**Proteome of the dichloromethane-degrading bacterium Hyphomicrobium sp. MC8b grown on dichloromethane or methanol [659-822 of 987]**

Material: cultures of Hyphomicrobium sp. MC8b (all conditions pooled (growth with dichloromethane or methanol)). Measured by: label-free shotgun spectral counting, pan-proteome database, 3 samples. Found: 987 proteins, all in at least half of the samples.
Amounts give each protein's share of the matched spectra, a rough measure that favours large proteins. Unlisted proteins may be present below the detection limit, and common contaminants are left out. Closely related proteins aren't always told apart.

{"gene": "rpmA", "accession": "A0A1I7MTP5", "protein": "Large ribosomal subunit protein bL27", "amount (ppm)": 250}
{"gene": "SAMN04488557_3976", "accession": "A0A1I7NWG8", "protein": "Phosphoribosyl 1,2-cyclic phosphate phosphodiesterase", "amount (ppm)": 250}
{"gene": "SAMN04488557_1448", "accession": "A0A1I7NBA5", "protein": "Predicted transcriptional regulator", "amount (ppm)": 250}
{"gene": "SAMN04488557_3749", "accession": "A0A1I7NVA5", "protein": "HdeA/HdeB family protein", "amount (ppm)": 250}
{"gene": "SAMN04488557_2626", "accession": "A0A1I7NM07", "protein": "Uncharacterized protein", "amount (ppm)": 250}
{"gene": "HYPDE_39003", "accession": "N0BH66", "protein": "Cobaltochelatase subunit CobT", "amount (ppm)": 250}
{"gene": "atpF", "accession": "A0A1I7NQL5", "protein": "ATP synthase subunit b", "amount (ppm)": 250}
{"gene": "SAMN04488557_2678", "accession": "A0A1I7NPS6", "protein": "Uncharacterized protein", "amount (ppm)": 250}
{"gene": "nuoN", "accession": "A0A1I7NG48", "protein": "NADH-quinone oxidoreductase subunit N", "amount (ppm)": 250}
{"gene": "nadE", "accession": "A0A1I7NWT0", "protein": "Glutamine-dependent NAD(+) synthetase", "amount (ppm)": 250}
{"gene": "SAMN04488557_1934", "accession": "A0A1I7NFC7", "protein": "Delta-aminolevulinic acid dehydratase", "amount (ppm)": 250}
{"gene": "SAMN04488557_4050", "accession": "A0A1I7NWI2", "protein": "Enoyl-CoA hydratase/carnithine racemase", "amount (ppm)": 250}
{"gene": "SAMN04488557_4203", "accession": "A0A1I7NWY6", "protein": "Cytochrome c-type biogenesis protein CcmH", "amount (ppm)": 250}
{"gene": "HYPDE_36598", "accession": "N0BEU3", "protein": "Glucose-6-phosphate isomerase", "amount (ppm)": 250}
{"gene": "SAMN04488557_4018", "accession": "A0A1I7NWE8", "protein": "histidine kinase", "amount (ppm)": 250}
{"gene": "ubiE", "accession": "A0A1I7MTL0", "protein": "Ubiquinone/menaquinone biosynthesis C-methyltransferase UbiE", "amount (ppm)": 250}
{"gene": "SAMN04488557_0872", "accession": "A0A1I7MZM7", "protein": "Dihydropteroate synthase", "amount (ppm)": 250}
{"gene": "SAMN04488557_2874", "accession": "A0A1I7NQE2", "protein": "Diguanylate cyclase (GGDEF) domain-containing protein", "amount (ppm)": 250}
{"gene": "hisB", "accession": "A0A1I7NT62", "protein": "Imidazoleglycerol-phosphate dehydratase", "amount (ppm)": 250}
{"gene": "SAMN04488557_2036", "accession": "A0A1I7NFW4", "protein": "Zinc metalloprotease", "amount (ppm)": 250}
{"gene": "hisA", "accession": "A0A1I7NT73", "protein": "1-(5-phosphoribosyl)-5-[(5-phosphoribosylamino)methylideneamino] imidazole-4-carboxamide isomerase", "amount (ppm)": 250}
{"gene": "gltD", "accession": "N0B9Z0", "protein": "Glutamate synthase subunit beta", "amount (ppm)": 250}
{"gene": "apt", "accession": "A0A1I7MYN5", "protein": "Adenine phosphoribosyltransferase", "amount (ppm)": 250}
{"gene": "pqqB", "accession": "A0A1I7NW01", "protein": "Coenzyme PQQ synthesis protein B", "amount (ppm)": 250}
{"gene": "tmk", "accession": "N0B6A0", "protein": "Thymidylate kinase", "amount (ppm)": 250}
{"gene": "SAMN04488557_3721", "accession": "A0A1I7NVD0", "protein": "YcjX-like protein", "amount (ppm)": 250}
{"gene": "SAMN04488557_4048", "accession": "A0A1I7NWH6", "protein": "DUF3126 domain-containing protein", "amount (ppm)": 250}
{"gene": "hfq", "accession": "A0A1I7NWE0", "protein": "RNA-binding protein Hfq", "amount (ppm)": 250}
{"gene": "murF", "accession": "A0A1I7MU09", "protein": "UDP-N-acetylmuramoyl-tripeptide--D-alanyl-D-alanine ligase", "amount (ppm)": 250}
{"gene": "SAMN04488557_0955", "accession": "A0A1I7N0Q7", "protein": "Bifunctional protein PutA", "amount (ppm)": 250}
{"gene": "SAMN04488557_2891", "accession": "A0A1I7NQG0", "protein": "RND family efflux transporter, MFP subunit", "amount (ppm)": 250}
{"gene": "SAMN04488557_2400", "accession": "A0A1I7NJ78", "protein": "Histidine phosphotransferase ChpT", "amount (ppm)": 250}
{"gene": "HYPDE_39778", "accession": "N0B7L0", "protein": "ParB-like partition protein", "amount (ppm)": 250}
{"gene": "SAMN04488557_2242", "accession": "A0A1I7NHR0", "protein": "Alcohol dehydrogenase", "amount (ppm)": 240}
{"gene": "HYPDE_25078", "accession": "N0B9E8", "protein": "Glutamine synthetase", "amount (ppm)": 230}
{"gene": "recF", "accession": "N0AZV7", "protein": "DNA replication and repair protein RecF", "amount (ppm)": 230}
{"gene": "purS", "accession": "A0A1I7N3R0", "protein": "Phosphoribosylformylglycinamidine synthase subunit PurS", "amount (ppm)": 230}
{"gene": "SAMN04488557_3148", "accession": "A0A1I7NRV8", "protein": "Mg2+ and Co2+ transporter CorB, contains DUF21, CBS pair, and CorC-HlyC domains", "amount (ppm)": 230}
{"gene": "rsmH", "accession": "A0A1I7MU35", "protein": "Ribosomal RNA small subunit methyltransferase H", "amount (ppm)": 230}
{"gene": "SAMN04488557_1203", "accession": "A0A1I7N3J6", "protein": "Ferritin-like metal-binding protein YciE", "amount (ppm)": 230}
{"gene": "SAMN04488557_1676", "accession": "A0A1I7NDD8", "protein": "Blue-light-activated histidine kinase", "amount (ppm)": 230}
{"gene": "lexA", "accession": "A0A1I7NFU0", "protein": "LexA repressor", "amount (ppm)": 230}
{"gene": "SAMN04488557_2055", "accession": "A0A1I7NGA8", "protein": "NADH dehydrogenase subunit M", "amount (ppm)": 230}
{"gene": "SAMN04488557_4155", "accession": "A0A1I7NWW6", "protein": "3-hydroxyisobutyrate dehydrogenase", "amount (ppm)": 230}
{"gene": "SAMN04488557_3871", "accession": "A0A1I7NVY4", "protein": "Cytochrome c", "amount (ppm)": 230}
{"gene": "SAMN04488557_3627", "accession": "A0A1I7NUE8", "protein": "Septal ring factor EnvC, activator of murein hydrolases AmiA and AmiB", "amount (ppm)": 220}
{"gene": "HYPDE_31018", "accession": "N0B4E1", "protein": "AMP-dependent synthetase and ligase", "amount (ppm)": 220}
{"gene": "SAMN04488557_0616", "accession": "A0A1I7MWS5", "protein": "Permuted papain-like amidase enzyme, YaeF/YiiX, C92 family", "amount (ppm)": 220}
{"gene": "SAMN04488557_2618", "accession": "A0A1I7NLR5", "protein": "3-hydroxybutyryl-CoA dehydratase", "amount (ppm)": 220}
{"gene": "HYPDE_38133", "accession": "N0B8D8", "protein": "DUF533 domain-containing protein", "amount (ppm)": 220}
{"gene": "SAMN04488557_0459", "accession": "A0A1I7MVG0", "protein": "Leucyl aminopeptidase", "amount (ppm)": 220}
{"gene": "thrB", "accession": "A0A1I7NQC9", "protein": "Homoserine kinase", "amount (ppm)": 220}
{"gene": "SAMN04488557_0393", "accession": "A0A1I7MV21", "protein": "Dihydrofolate synthase/folylpolyglutamate synthase", "amount (ppm)": 220}
{"gene": "HYPDE_35803", "accession": "N0B981", "protein": "Probable transcriptional regulatory protein HYPDE_35803", "amount (ppm)": 220}
{"gene": "HYPDE_33068", "accession": "N0BCM7", "protein": "Vitamin B12-dependent ribonucleotide reductase", "amount (ppm)": 220}
{"gene": "SAMN04488557_0911", "accession": "A0A1I7N061", "protein": "Glutamine amidotransferase", "amount (ppm)": 220}
{"gene": "SAMN04488557_3302", "accession": "A0A1I7NSY8", "protein": "2-octaprenyl-3-methyl-6-methoxy-1,4-benzoquinol hydroxylase", "amount (ppm)": 220}
{"gene": "SAMN04488557_3008", "accession": "A0A1I7NR35", "protein": "Beta-ketothiolase", "amount (ppm)": 220}
{"gene": "SAMN04488557_1065", "accession": "A0A1I7N219", "protein": "YfdX protein", "amount (ppm)": 220}
{"gene": "SAMN04488557_1049", "accession": "A0A1I7N1R9", "protein": "Signal peptidase I", "amount (ppm)": 220}
{"gene": "SAMN04488557_1166", "accession": "A0A1I7N352", "protein": "histidine kinase", "amount (ppm)": 220}
{"gene": "SAMN04488557_3498", "accession": "A0A1I7NTX4", "protein": "Inner membrane protein", "amount (ppm)": 220}
{"gene": "SAMN04488557_2048", "accession": "A0A1I7NG13", "protein": "Lipoprotein-releasing system permease protein", "amount (ppm)": 220}
{"gene": "HYPDE_41128", "accession": "N0B8E6", "protein": "Extracellular ligand-binding receptor", "amount (ppm)": 220}
{"gene": "hemH", "accession": "A0A1I7MWB5", "protein": "Ferrochelatase", "amount (ppm)": 220}
{"gene": "HYPDE_38028", "accession": "N0BAH8", "protein": "UPF0301 protein HYPDE_38028", "amount (ppm)": 220}
{"gene": "SAMN04488557_2455", "accession": "A0A1I7NJQ7", "protein": "YtkA-like", "amount (ppm)": 220}
{"gene": "SAMN04488557_3191", "accession": "A0A1I7NS46", "protein": "Two-component system, OmpR family, response regulator", "amount (ppm)": 220}
{"gene": "SAMN04488557_3456", "accession": "A0A1I7NTL9", "protein": "CBS domain-containing protein", "amount (ppm)": 220}
{"gene": "HYPDE_29303", "accession": "N0BAK2", "protein": "Exodeoxyribonuclease III", "amount (ppm)": 220}
{"gene": "SAMN04488557_2132", "accession": "A0A1I7NGT6", "protein": "Clp R domain-containing protein", "amount (ppm)": 220}
{"gene": "HYPDE_29853", "accession": "N0BBY6", "protein": "Poly(R)-hydroxyalkanoic acid synthase", "amount (ppm)": 220}
{"gene": "SAMN04488557_2871", "accession": "A0A1I7NQE0", "protein": "Glutathione-dependent peroxiredoxin", "amount (ppm)": 220}
{"gene": "hemC", "accession": "A0A1I7NTV0", "protein": "Porphobilinogen deaminase", "amount (ppm)": 220}
{"gene": "SAMN04488557_0276", "accession": "A0A1I7MUF7", "protein": "Lipopolysaccharide export system ATP-binding protein LptB", "amount (ppm)": 220}
{"gene": "era", "accession": "A0A1I7N239", "protein": "GTPase Era", "amount (ppm)": 220}
{"gene": "argC", "accession": "A0A1I7ND46", "protein": "N-acetyl-gamma-glutamyl-phosphate reductase", "amount (ppm)": 200}
{"gene": "tatA", "accession": "N0B3J9", "protein": "Sec-independent protein translocase protein TatA", "amount (ppm)": 200}
{"gene": "SAMN04488557_4049", "accession": "A0A1I7NWI5", "protein": "Serine acetyltransferase", "amount (ppm)": 200}
{"gene": "HYPDE_31173", "accession": "N0B314", "protein": "Phosphoglucomutase/phosphomannomutase alpha/beta/alpha domain II", "amount (ppm)": 200}
{"gene": "SAMN04488557_3436", "accession": "A0A1I7NTL8", "protein": "SH3-like domain-containing protein", "amount (ppm)": 200}
{"gene": "SAMN04488557_0041", "accession": "A0A1I7MTH2", "protein": "Acetylornithine deacetylase", "amount (ppm)": 200}
{"gene": "obg", "accession": "A0A1I7MTP6", "protein": "GTPase Obg", "amount (ppm)": 200}
{"gene": "SAMN04488557_2633", "accession": "A0A1I7NM08", "protein": "DUF465 domain-containing protein", "amount (ppm)": 200}
{"gene": "ligA", "accession": "A0A1I7MU40", "protein": "DNA ligase", "amount (ppm)": 200}
{"gene": "mdoD", "accession": "N0BCG2", "protein": "Glucan biosynthesis protein D", "amount (ppm)": 200}
{"gene": "SAMN04488557_3241", "accession": "A0A1I7NSE4", "protein": "Chromosome partitioning protein ParA", "amount (ppm)": 200}
{"gene": "SAMN04488557_4135", "accession": "A0A1I7NWR9", "protein": "DUF2865 domain-containing protein", "amount (ppm)": 200}
{"gene": "SAMN04488557_1438", "accession": "A0A1I7NB73", "protein": "Penicillin-binding protein 1A", "amount (ppm)": 200}
{"gene": "secB", "accession": "N0BHI6", "protein": "Protein-export protein SecB", "amount (ppm)": 200}
{"gene": "nnrD", "accession": "A0A1I7N230", "protein": "Bifunctional NAD(P)H-hydrate repair enzyme", "amount (ppm)": 200}
{"gene": "HYPDE_22548", "accession": "N0B6N2", "protein": "Beta sliding clamp", "amount (ppm)": 200}
{"gene": "SAMN04488557_1055", "accession": "A0A1I7N1U2", "protein": "DNA-binding transcriptional regulator, LysR family", "amount (ppm)": 200}
{"gene": "hpf", "accession": "A0A1I7MU95", "protein": "Ribosome hibernation promoting factor", "amount (ppm)": 200}
{"gene": "prfA", "accession": "A0A1I7NU97", "protein": "Peptide chain release factor 1", "amount (ppm)": 200}
{"gene": "mutL", "accession": "N0BFW9", "protein": "DNA mismatch repair protein MutL", "amount (ppm)": 190}
{"gene": "SAMN04488557_3041", "accession": "A0A1I7NRJ1", "protein": "diguanylate cyclase", "amount (ppm)": 190}
{"gene": "SAMN04488557_2592", "accession": "A0A1I7NLH9", "protein": "Glutamate--cysteine ligase", "amount (ppm)": 190}
{"gene": "HYPDE_27688", "accession": "N0B4R4", "protein": "Peptidase M48 Ste24p", "amount (ppm)": 190}
{"gene": "HYPDE_37613", "accession": "N0B6H7", "protein": "Acetoacetyl-CoA reductase", "amount (ppm)": 190}
{"gene": "SAMN04488557_0435", "accession": "A0A1I7MVC9", "protein": "Multicopper oxidase with three cupredoxin domains (Includes cell division protein FtsP and spore coat protein CotA)", "amount (ppm)": 190}
{"gene": "SAMN04488557_0854", "accession": "A0A1I7MZF8", "protein": "Uncharacterized protein", "amount (ppm)": 190}
{"gene": "tolQ", "accession": "A0A1I7MZQ1", "protein": "Tol-Pal system protein TolQ", "amount (ppm)": 190}
{"gene": "cysQ", "accession": "A0A1I7NJ92", "protein": "3'(2'),5'-bisphosphate nucleotidase CysQ", "amount (ppm)": 190}
{"gene": "rsmA", "accession": "N0BB44", "protein": "Ribosomal RNA small subunit methyltransferase A", "amount (ppm)": 190}
{"gene": "aroA", "accession": "A0A1I7MV05", "protein": "3-phosphoshikimate 1-carboxyvinyltransferase", "amount (ppm)": 190}
{"gene": "SAMN04488557_1181", "accession": "A0A1I7N3A0", "protein": "Glutaredoxin", "amount (ppm)": 190}
{"gene": "HYPDE_30228", "accession": "N0BC62", "protein": "Porin domain-containing protein", "amount (ppm)": 190}
{"gene": "SAMN04488557_0275", "accession": "A0A1I7MUA6", "protein": "RNA polymerase sigma-54 factor", "amount (ppm)": 190}
{"gene": "SAMN04488557_1824", "accession": "A0A1I7NEH0", "protein": "Sporulation related domain-containing protein", "amount (ppm)": 190}
{"gene": "SAMN04488557_2749", "accession": "A0A1I7NPZ8", "protein": "1-acyl-sn-glycerol-3-phosphate acyltransferase", "amount (ppm)": 190}
{"gene": "HYPDE_30508", "accession": "N0BB62", "protein": "Short-chain dehydrogenase/reductase SDR", "amount (ppm)": 190}
{"gene": "glyQ", "accession": "A0A1I7NQA9", "protein": "Glycine--tRNA ligase alpha subunit", "amount (ppm)": 190}
{"gene": "ftsE", "accession": "N0B6G6", "protein": "Cell division ATP-binding protein FtsE", "amount (ppm)": 190}
{"gene": "HYPDE_36588", "accession": "N0B614", "protein": "Bacterioferritin", "amount (ppm)": 190}
{"gene": "rnd", "accession": "A0A1I7NQD7", "protein": "Ribonuclease D", "amount (ppm)": 190}
{"gene": "SAMN04488557_0783", "accession": "A0A1I7MYQ8", "protein": "Two-component system, OmpR family, phosphate regulon response regulator OmpR", "amount (ppm)": 190}
{"gene": "rpe", "accession": "A0A1I7NRS0", "protein": "Ribulose-phosphate 3-epimerase", "amount (ppm)": 170}
{"gene": "hisE", "accession": "A0A1I7NSE1", "protein": "Phosphoribosyl-ATP pyrophosphatase", "amount (ppm)": 170}
{"gene": "SAMN04488557_2158", "accession": "A0A1I7NH19", "protein": "Small-conductance mechanosensitive channel", "amount (ppm)": 170}
{"gene": "HYPDE_27778", "accession": "N0BAT3", "protein": "Pyrrolo-quinoline quinone", "amount (ppm)": 170}
{"gene": "panB", "accession": "A0A1I7NJC1", "protein": "3-methyl-2-oxobutanoate hydroxymethyltransferase", "amount (ppm)": 170}
{"gene": "HYPDE_29713", "accession": "N0B5V6", "protein": "Replication-associated recombination protein A", "amount (ppm)": 170}
{"gene": "SAMN04488557_0555", "accession": "A0A1I7MW79", "protein": "Acyl-[acyl-carrier-protein]-phospholipid O-acyltransferase / long-chain-fatty-acid--[acyl-carrier-protein] ligase", "amount (ppm)": 170}
{"gene": "HYPDE_34458", "accession": "N0B6E4", "protein": "histidine kinase", "amount (ppm)": 170}
{"gene": "SAMN04488557_0033", "accession": "A0A1I7MTG9", "protein": "AAA domain-containing protein", "amount (ppm)": 170}
{"gene": "SAMN04488557_2360", "accession": "A0A1I7NIR3", "protein": "Esterase/lipase superfamily enzyme", "amount (ppm)": 170}
{"gene": "glmU", "accession": "A0A1I7NV43", "protein": "Bifunctional protein GlmU", "amount (ppm)": 170}
{"gene": "rbfA", "accession": "N0BIN8", "protein": "Ribosome-binding factor A", "amount (ppm)": 170}
{"gene": "HYPDE_36118", "accession": "N0BFK6", "protein": "Pyrroline-5-carboxylate reductase", "amount (ppm)": 170}
{"gene": "mreB", "accession": "A0A1I7N3Y0", "protein": "Cell shape-determining protein MreB", "amount (ppm)": 170}
{"gene": "murB", "accession": "A0A1I7MU03", "protein": "UDP-N-acetylenolpyruvoylglucosamine reductase", "amount (ppm)": 170}
{"gene": "HYPDE_39848", "accession": "N0B9D5", "protein": "Aldo/keto reductase", "amount (ppm)": 170}
{"gene": "SAMN04488557_0468", "accession": "A0A1I7MVK1", "protein": "Cytochrome c", "amount (ppm)": 170}
{"gene": "SAMN04488557_2051", "accession": "A0A1I7NG25", "protein": "methylmalonyl-CoA epimerase", "amount (ppm)": 170}
{"gene": "rpmF", "accession": "A0A1I7NQ14", "protein": "Large ribosomal subunit protein bL32", "amount (ppm)": 170}
{"gene": "A0A1I7N2Y4", "accession": "A0A1I7N2Y4", "protein": "Uncharacterized protein", "amount (ppm)": 170}
{"gene": "SAMN04488557_2052", "accession": "A0A1I7NG11", "protein": "Ribonuclease J", "amount (ppm)": 170}
{"gene": "HYPDE_31648", "accession": "N0B3E1", "protein": "enoyl-CoA hydratase", "amount (ppm)": 170}
{"gene": "plsY", "accession": "A0A1I7N142", "protein": "Glycerol-3-phosphate acyltransferase", "amount (ppm)": 170}
{"gene": "HYPDE_24478", "accession": "N0B7T1", "protein": "Group 1 glycosyl transferase", "amount (ppm)": 170}
{"gene": "rimO", "accession": "A0A1I7MVC4", "protein": "Ribosomal protein uS12 methylthiotransferase RimO", "amount (ppm)": 170}
{"gene": "SAMN04488557_2454", "accession": "A0A1I7NJU9", "protein": "Membrane fusion protein, Cu(I)/Ag(I) efflux system", "amount (ppm)": 170}
{"gene": "SAMN04488557_1643", "accession": "A0A1I7ND48", "protein": "Polysaccharide lyase", "amount (ppm)": 170}
{"gene": "SAMN04488557_2554", "accession": "A0A1I7NL16", "protein": "ABC-2 type transport system ATP-binding protein", "amount (ppm)": 170}
{"gene": "gatC", "accession": "N0B595", "protein": "Aspartyl/glutamyl-tRNA(Asn/Gln) amidotransferase subunit C", "amount (ppm)": 170}
{"gene": "A0A1I7NF26", "accession": "A0A1I7NF26", "protein": "Glucose/arabinose dehydrogenase, beta-propeller fold", "amount (ppm)": 170}
{"gene": "SAMN04488557_1946", "accession": "A0A1I7NFC2", "protein": "Membrane fusion protein, multidrug efflux system", "amount (ppm)": 170}
{"gene": "hrcA", "accession": "A0A1I7NTB7", "protein": "Heat-inducible transcription repressor HrcA", "amount (ppm)": 170}
{"gene": "SAMN04488557_1837", "accession": "A0A1I7NET9", "protein": "Protein-L-isoaspartate O-methyltransferase", "amount (ppm)": 170}
{"gene": "SAMN04488557_2837", "accession": "A0A1I7NQE1", "protein": "ATP-binding cassette, subfamily F, member 3", "amount (ppm)": 160}
{"gene": "ddl", "accession": "A0A1I7MU27", "protein": "D-alanine--D-alanine ligase", "amount (ppm)": 160}
{"gene": "SAMN04488557_4173", "accession": "A0A1I7NWV2", "protein": "RND family efflux transporter, MFP subunit", "amount (ppm)": 160}
{"gene": "SAMN04488557_2676", "accession": "A0A1I7NPW2", "protein": "Poly(3-hydroxybutyrate) depolymerase", "amount (ppm)": 160}
{"gene": "HYPDE_33638", "accession": "N0BE50", "protein": "Formaldehyde-activating enzyme", "amount (ppm)": 160}
{"gene": "SAMN04488557_2530", "accession": "A0A1I7NKM7", "protein": "DUF1289 domain-containing protein", "amount (ppm)": 160}
{"gene": "SAMN04488557_2425", "accession": "A0A1I7NJG1", "protein": "Penicillin-binding protein 1A", "amount (ppm)": 160}
{"gene": "hisH", "accession": "A0A1I7NT07", "protein": "Imidazole glycerol phosphate synthase subunit HisH", "amount (ppm)": 160}
{"gene": "coaA", "accession": "A0A1I7NSF0", "protein": "Pantothenate kinase", "amount (ppm)": 160}
{"gene": "HYPDE_34523", "accession": "N0BDL8", "protein": "DNA 3'-5' helicase", "amount (ppm)": 160}
{"gene": "SAMN04488557_2598", "accession": "A0A1I7NLK6", "protein": "3-deoxy-D-manno-octulosonic acid transferase", "amount (ppm)": 160}
{"gene": "SAMN04488557_2582", "accession": "A0A1I7NLE0", "protein": "ATP phosphoribosyltransferase", "amount (ppm)": 150}
{"gene": "HYPDE_24053", "accession": "N0B7J5", "protein": "Peptidase M75, Imelysin", "amount (ppm)": 140}
{"gene": "HYPDE_39853", "accession": "N0B7M2", "protein": "Peptidase C51 domain-containing protein", "amount (ppm)": 140}